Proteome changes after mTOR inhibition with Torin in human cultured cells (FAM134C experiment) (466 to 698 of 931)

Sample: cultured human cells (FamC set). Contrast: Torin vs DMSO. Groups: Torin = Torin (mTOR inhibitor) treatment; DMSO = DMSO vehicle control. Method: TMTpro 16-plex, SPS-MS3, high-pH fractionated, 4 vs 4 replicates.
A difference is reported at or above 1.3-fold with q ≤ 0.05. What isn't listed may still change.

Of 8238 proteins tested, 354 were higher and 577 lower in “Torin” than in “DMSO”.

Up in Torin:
symbol,description,fold change,q
ITGB5,Integrin beta-5,1.4x,0.0003
PSIP1,PC4 and SFRS1-interacting protein,1.4x,0.002
LTBP2,Latent-transforming growth factor beta-binding protein 2,1.4x,0.02
CDK14,Cyclin-dependent kinase 14,1.4x,0.01
HDGFL3,Hepatoma-derived growth factor-related protein 3,1.4x,0.007
CFAP97,Cilia- and flagella-associated protein 97,1.4x,0.03
NUDT8,Mitochondrial coenzyme A diphosphatase NUDT8,1.3x,0.01
ANP32E,Acidic leucine-rich nuclear phosphoprotein 32 family member E,1.3x,0.004
PSMB10,Proteasome subunit beta type-10,1.3x,0.001
LYRM1,LYR motif-containing protein 1,1.3x,0.004
CARD11,Caspase recruitment domain-containing protein 11,1.3x,0.01
COQ5,"2-methoxy-6-polyprenyl-1,4-benzoquinol methylase, mitochondrial",1.3x,0.0008
ADGRG6,Adhesion G-protein coupled receptor G6,1.3x,0.005
RFX7,DNA-binding protein RFX7,1.3x,0.02
STAT6,Signal transducer and activator of transcription 6,1.3x,0.001
ANXA11,Annexin A11,1.3x,0.003
FBXW9,F-box/WD repeat-containing protein 9,1.3x,0.01
PRKAR1A,cAMP-dependent protein kinase type I-alpha regulatory subunit,1.3x,0.0006
BLOC1S4,Biogenesis of lysosome-related organelles complex 1 subunit 4,1.3x,0.05
CDK18,Cyclin-dependent kinase 18,1.3x,0.01
RNLS,Renalase,1.3x,0.006
CPNE2,Copine-2,1.3x,0.002
TOM1L2,TOM1-like protein 2,1.3x,0.003
FAIM,Fas apoptotic inhibitory molecule 1,1.3x,0.04
SPAG7,Sperm-associated antigen 7,1.3x,0.003
TRIP6,Thyroid receptor-interacting protein 6,1.3x,0.04
TMEM59,Transmembrane protein 59,1.3x,0.008
FHL3,Four and a half LIM domains protein 3,1.3x,0.02
SYCE1,Synaptonemal complex central element protein 1,1.3x,0.005
RXRB,Retinoic acid receptor RXR-beta,1.3x,0.0002
TRMT1L,tRNA (guanine(27)-N(2))-dimethyltransferase,1.3x,0.0002
METTL1,tRNA (guanine-N(7)-)-methyltransferase,1.3x,0.01
HMGB1,High mobility group protein B1,1.3x,0.01
DDAH2,Putative hydrolase DDAH2,1.3x,0.0008
PCIF1,mRNA (2'-O-methyladenosine-N(6)-)-methyltransferase,1.3x,0.004
AKR1A1,Aldo-keto reductase family 1 member A1,1.3x,0.01
FGD1,"FYVE, RhoGEF and PH domain-containing protein 1",1.3x,0.02
ETV4,ETS translocation variant 4,1.3x,0.007
NUDCD2,NudC domain-containing protein 2,1.3x,0.01
RPS6KB2,Ribosomal protein S6 kinase beta-2,1.3x,0.006
IFT74,Intraflagellar transport protein 74 homolog,1.3x,0.001
GSDME,Gasdermin-E,1.3x,0.004
CHMP2A,Charged multivesicular body protein 2a,1.3x,0.009
TNIP1,TNFAIP3-interacting protein 1,1.3x,0.0008
GALK1,Galactokinase,1.3x,0.005
UNK,RING finger protein unkempt homolog,1.3x,0.0007
MIF4GD,MIF4G domain-containing protein,1.3x,0.002
CTDSP1,Carboxy-terminal domain RNA polymerase II polypeptide A small phosphatase 1,1.3x,0.003
LPP,Lipoma-preferred partner,1.3x,0.003
HINT2,Adenosine 5'-monophosphoramidase HINT2,1.3x,0.003
KBTBD11,Kelch repeat and BTB domain-containing protein 11,1.3x,0.008
SMUG1,Single-strand selective monofunctional uracil DNA glycosylase,1.3x,0.01
SETD6,N-lysine methyltransferase SETD6,1.3x,0.02
ZMIZ2,Zinc finger MIZ domain-containing protein 2,1.3x,0.03
ARGLU1,Arginine and glutamate-rich protein 1,1.3x,0.02
NOS1,Nitric oxide synthase 1,1.3x,0.004
DEPDC5,GATOR1 complex protein DEPDC5,1.3x,0.004
COL4A1,Collagen alpha-1(IV) chain,1.3x,0.005
AKR1B1,Aldo-keto reductase family 1 member B1,1.3x,0.01
IMPA2,Inositol monophosphatase 2,1.3x,0.004
NUBP2,Cytosolic Fe-S cluster assembly factor NUBP2,1.3x,0.03
NARF,Nuclear prelamin A recognition factor,1.3x,0.01
TRIM65,E3 ubiquitin-protein ligase TRIM65,1.3x,0.01
NR2C2AP,Nuclear receptor 2C2-associated protein,1.3x,0.02
CHMP4C,Charged multivesicular body protein 4c,1.3x,0.02
PLEK2,Pleckstrin-2,1.3x,0.004
SMAP,Small acidic protein,1.3x,0.008
GPCPD1,Glycerophosphocholine phosphodiesterase GPCPD1,1.3x,0.01
COTL1,Coactosin-like protein,1.3x,0.04
DCAF6,DDB1- and CUL4-associated factor 6,1.3x,0.001
ELF1,ETS-related transcription factor Elf-1,1.3x,0.004
CTSZ,Cathepsin Z,1.3x,0.04
ARL2,ADP-ribosylation factor-like protein 2,1.3x,0.002
NEO1,Neogenin,1.3x,0.001
C1orf198,Uncharacterized protein C1orf198,1.3x,0.005
TYSND1,Peroxisomal leader peptide-processing protease,1.3x,0.01
ALDH3B1,Aldehyde dehydrogenase family 3 member B1,1.3x,0.007
GGCT,Gamma-glutamylcyclotransferase,1.3x,0.03
ALOX5,Polyunsaturated fatty acid 5-lipoxygenase,1.3x,0.002
S100A11,Protein S100-A11,1.3x,0.04
SAV1,Protein salvador homolog 1,1.3x,0.001
TAGLN,Transgelin,1.3x,0.01
PEBP1,Phosphatidylethanolamine-binding protein 1,1.3x,0.03
SOD1,Superoxide dismutase [Cu-Zn],1.3x,0.04
PIK3R2,Phosphatidylinositol 3-kinase regulatory subunit beta,1.3x,0.007
FAM98C,Protein FAM98C,1.3x,0.003
DUT,"Deoxyuridine 5'-triphosphate nucleotidohydrolase, mitochondrial",1.3x,0.04
RBP1,Retinol-binding protein 1,1.3x,0.02
SERPINB1,Leukocyte elastase inhibitor,1.3x,0.007
LIN37,Protein lin-37 homolog,1.3x,0.005
OPLAH,5-oxoprolinase,1.3x,0.002
MUS81,Structure-specific endonuclease subunit MUS81,1.3x,0.004
PRR36,Proline-rich protein 36,1.3x,0.03
AMDHD2,N-acetylglucosamine-6-phosphate deacetylase,1.3x,0.007
CCDC82,Coiled-coil domain-containing protein 82,1.3x,0.03
SLC6A15,Sodium-dependent neutral amino acid transporter B(0)AT2,1.3x,0.008
KCTD18,BTB/POZ domain-containing protein KCTD18,1.3x,0.03
BCKDHA,"2-oxoisovalerate dehydrogenase subunit alpha, mitochondrial",1.3x,0.008
GIT1,ARF GTPase-activating protein GIT1,1.3x,0.004
MAN2C1,Alpha-mannosidase 2C1,1.3x,0.005
KLF13,Krueppel-like factor 13,1.3x,0.01
CHKB,Choline/ethanolamine kinase,1.3x,0.008
GSDMD,Gasdermin-D,1.3x,0.008
PPOX,Protoporphyrinogen oxidase,1.3x,0.006
SERPINB6,Serpin B6,1.3x,0.007
TRIOBP,TRIO and F-actin-binding protein,1.3x,0.0005
FBXL19,F-box/LRR-repeat protein 19,1.3x,0.04
RELB,Transcription factor RelB,1.3x,0.001
CTBS,Di-N-acetylchitobiase,1.3x,0.003
PODXL,Podocalyxin,1.3x,0.001
PAXX,Protein PAXX,1.3x,0.003
MARF1,Meiosis regulator and mRNA stability factor 1,1.3x,0.002
SCRN2,Secernin-2,1.3x,0.006
RIMOC1,RAB7A-interacting MON1-CCZ1 complex subunit 1,1.3x,0.02
OARD1,ADP-ribose glycohydrolase OARD1,1.3x,0.002
NPEPL1,Probable aminopeptidase NPEPL1,1.3x,0.003
APBA3,Amyloid-beta A4 precursor protein-binding family A member 3,1.3x,0.01

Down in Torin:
gene name,description,fold change,q
NUFIP1,FMR1-interacting protein NUFIP1,1.5x,0.0003
TGFB1,Transforming growth factor beta-1 proprotein,1.5x,0.0005
KCTD10,BTB/POZ domain-containing adapter for CUL3-mediated RhoA degradation protein 3,1.5x,0.004
LRCH4,Leucine-rich repeat and calponin homology domain-containing protein 4,1.5x,0.0007
DNAJB11,DnaJ homolog subfamily B member 11,1.5x,0.0002
CPNE8,Copine-8,1.5x,0.0004
AGPAT4,1-acyl-sn-glycerol-3-phosphate acyltransferase delta,1.5x,0.003
RIOK2,Serine/threonine-protein kinase RIO2,1.5x,0.0005
ARL13B,ADP-ribosylation factor-like protein 13B,1.5x,0.002
UBIAD1,UbiA prenyltransferase domain-containing protein 1,1.5x,0.002
SPTLC1,Serine palmitoyltransferase 1,1.5x,0.0004
TOR4A,Torsin-4A,1.5x,0.002
UBXN8,UBX domain-containing protein 8,1.5x,0.007
GALNT16,Polypeptide N-acetylgalactosaminyltransferase 16,1.5x,0.0003
KPNA2,Importin subunit alpha-1,1.5x,0.0002
CCDC47,PAT complex subunit CCDC47,1.5x,0.0002
SRPRA,Signal recognition particle receptor subunit alpha,1.5x,0.0002
BCL7B,B-cell CLL/lymphoma 7 protein family member B,1.5x,0.001
CISD2,CDGSH iron-sulfur domain-containing protein 2,1.5x,0.0004
CHD9,Chromodomain-helicase-DNA-binding protein 9,1.5x,0.0001
HECTD1,E3 ubiquitin-protein ligase HECTD1,1.5x,0.0006
GNL2,Nucleolar GTP-binding protein 2,1.5x,0.0003
PPIC,Peptidyl-prolyl cis-trans isomerase C,1.5x,0.005
TTYH2,Protein tweety homolog 2,1.5x,0.004
EMC8,ER membrane protein complex subunit 8,1.5x,0.0001
PEG3,Paternally-expressed gene 3 protein,1.5x,0.002
PTX3,Pentraxin-related protein PTX3,1.4x,0.005
RCE1,CAAX prenyl protease 2,1.4x,0.003
VOPP1,WW domain binding protein VOPP1,1.4x,0.002
NOCT,Nocturnin,1.4x,0.001
NENF,Neudesin,1.4x,0.0005
C19orf25,UPF0449 protein C19orf25,1.4x,0.0006
PMAIP1,Phorbol-12-myristate-13-acetate-induced protein 1,1.4x,0.007
STIM2,Stromal interaction molecule 2,1.4x,0.02
ST7,Suppressor of tumorigenicity 7 protein,1.4x,0.001
POFUT1,GDP-fucose protein O-fucosyltransferase 1,1.4x,0.0003
DEDD,Death effector domain-containing protein,1.4x,0.004
LDAH,Lipid droplet-associated hydrolase,1.4x,0.0002
LAMC1,Laminin subunit gamma-1,1.4x,0.0002
FADS1,Acyl-CoA (8-3)-desaturase,1.4x,0.0007
ENTPD6,Ectonucleoside triphosphate diphosphohydrolase 6,1.4x,0.003
DHCR7,7-dehydrocholesterol reductase,1.4x,0.0004
STIM1,Stromal interaction molecule 1,1.4x,0.0005
TMEM131,Transmembrane protein 131,1.4x,0.0003
ARL6IP5,PRA1 family protein 3,1.4x,0.001
TYW1,S-adenosyl-L-methionine-dependent tRNA 4-demethylwyosine synthase TYW1,1.4x,0.0006
LMAN2L,VIP36-like protein,1.4x,0.0004
ULBP2,UL16-binding protein 2,1.4x,0.0005
RGS3,Regulator of G-protein signaling 3,1.4x,0.001
ALG1,Chitobiosyldiphosphodolichol beta-mannosyltransferase,1.4x,0.0001
ATL3,Atlastin-3,1.4x,0.0002
TNS1,Tensin-1,1.4x,6e-05
RAB5IF,GEL complex subunit OPTI,1.4x,0.001
SLC41A3,Solute carrier family 41 member 3,1.4x,0.05
RUSF1,RUS family member 1,1.4x,0.0004
TMEM51,Transmembrane protein 51,1.4x,0.006
TMEM97,Sigma intracellular receptor 2,1.4x,0.001
UBE2J1,Ubiquitin-conjugating enzyme E2 J1,1.4x,0.0003
GPAT4,Glycerol-3-phosphate acyltransferase 4,1.4x,0.0004
EI24,Etoposide-induced protein 2.4 homolog,1.4x,0.001
ERN1,Serine/threonine-protein kinase/endoribonuclease IRE1,1.4x,0.002
ALG2,"Alpha-1,3/1,6-mannosyltransferase ALG2",1.4x,0.004
NFIL3,Nuclear factor interleukin-3-regulated protein,1.4x,0.003
TFPI,Tissue factor pathway inhibitor,1.4x,0.0009
TRPC4AP,Short transient receptor potential channel 4-associated protein,1.4x,0.009
ALG5,Dolichyl-phosphate beta-glucosyltransferase,1.4x,0.0009
SELENOK,Selenoprotein K,1.4x,0.01
FSTL1,Follistatin-related protein 1,1.4x,0.001
BRD9,Bromodomain-containing protein 9,1.4x,0.0007
TMCC1,Transmembrane and coiled-coil domains protein 1,1.4x,0.0008
LONP2,"Lon protease homolog 2, peroxisomal",1.4x,0.0002
ELOVL1,Very long chain fatty acid elongase 1,1.4x,0.002
BRF2,Transcription factor IIIB 50 kDa subunit,1.4x,0.002
ATG4B,Cysteine protease ATG4B,1.4x,0.002
LMAN1,Protein ERGIC-53,1.4x,0.0001
CRTAP,Cartilage-associated protein,1.4x,0.0002
RAB33B,Ras-related protein Rab-33B,1.4x,0.0003
JCAD,Junctional cadherin 5-associated protein,1.4x,0.008
SAMD8,Sphingomyelin synthase-related protein 1,1.4x,0.004
TENT4A,Terminal nucleotidyltransferase 4A,1.4x,0.001
SPTY2D1,Protein SPT2 homolog,1.4x,0.0001
CDCA4,Cell division cycle-associated protein 4,1.4x,0.02
TMEM104,Transmembrane protein 104,1.4x,0.001
DCAF15,DDB1- and CUL4-associated factor 15,1.4x,0.001
ME1,NADP-dependent malic enzyme,1.4x,0.02
MANF,Mesencephalic astrocyte-derived neurotrophic factor,1.4x,0.0005
TOR1A,Torsin-1A,1.4x,0.0008
TMEM38B,Trimeric intracellular cation channel type B,1.4x,0.002
DOLPP1,Dolichyldiphosphatase 1,1.4x,0.003
TPST1,Protein-tyrosine sulfotransferase 1,1.4x,0.003
PEX13,Peroxisomal membrane protein PEX13,1.4x,0.0004
EMC10,ER membrane protein complex subunit 10,1.4x,0.004
VMA21,Vacuolar ATPase assembly integral membrane protein VMA21,1.4x,0.003
NRSN2,Neurensin-2,1.4x,0.03
PTOV1,Prostate tumor-overexpressed gene 1 protein,1.4x,0.003
TCAF1,TRPM8 channel-associated factor 1,1.4x,0.0002
HTATIP2,Protein HTATIP2,1.4x,0.0002
TXNDC11,Thioredoxin domain-containing protein 11,1.4x,0.01
MESD,LRP chaperone MESD,1.4x,0.0006
CNST,Consortin,1.4x,0.003
SNAPC2,snRNA-activating protein complex subunit 2,1.4x,0.002
LSG1,Large subunit GTPase 1 homolog,1.4x,8e-05
PDCD2,Programmed cell death protein 2,1.4x,0.002
SYT2,Synaptotagmin-2,1.4x,0.003
PNPLA6,Patatin-like phospholipase domain-containing protein 6,1.4x,0.0008
HSD17B12,Very-long-chain 3-oxoacyl-CoA reductase,1.4x,0.0007
FIGNL1,Fidgetin-like protein 1,1.4x,0.005
GATC,"Glutamyl-tRNA(Gln) amidotransferase subunit C, mitochondrial",1.4x,0.005
MGAT5,"Alpha-1,6-mannosylglycoprotein 6-beta-N-acetylglucosaminyltransferase A",1.4x,0.001
TXNDC12,Thioredoxin domain-containing protein 12,1.4x,0.0002
FAM83G,Protein FAM83G,1.4x,0.0002
RHPN2,Rhophilin-2,1.4x,0.002
DNAJB5,DnaJ homolog subfamily B member 5,1.4x,0.0003
PHLPP2,PH domain leucine-rich repeat-containing protein phosphatase 2,1.4x,0.001
MMADHC,Cobalamin trafficking protein CblD,1.4x,0.0008
EXTL3,Exostosin-like 3,1.4x,0.0006